# Vitis vinifera Tubulin beta chain (VIT_06s0004g05870)

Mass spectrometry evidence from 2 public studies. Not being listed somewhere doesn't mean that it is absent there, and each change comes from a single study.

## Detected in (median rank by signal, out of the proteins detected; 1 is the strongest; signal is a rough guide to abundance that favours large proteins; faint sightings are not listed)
- young leaf (Vitis vinifera with Grapevine red blotch virus): rank 530 of 2400 (1 study)
- young leaf: rank 580 of 2400 (1 study)
- leaf petiole: rank 830 of 3900 (1 study)
- leaf petiole (Vitis vinifera with Grapevine red blotch virus): rank 1100 of 4000 (1 study)
- berry mesocarp: rank 690 of 1400 (1 study)
- leaf (Vitis vinifera with Grapevine red blotch virus): rank 1300 of 3000 (1 study)
- leaf: rank 1700 of 2900 (1 study)

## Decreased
- berry mesocarp of Niagara Rosada grapevine | veraison vs pre-veraison | 1.6x (n=3)
- berry mesocarp of Niagara Rosada grapevine | post-veraison vs pre-veraison | 2.5x (n=3)